Adenosylhomocysteinase (SAHH), Triticum aestivum

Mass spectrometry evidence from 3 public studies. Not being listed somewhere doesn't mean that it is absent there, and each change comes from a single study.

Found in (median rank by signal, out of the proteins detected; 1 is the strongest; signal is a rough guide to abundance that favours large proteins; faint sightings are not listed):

root	rank 12 of 6100 (1 study)
leaf	rank 780 of 4100 (1 study)
wheat flour	rank 660 of 1900 (1 study)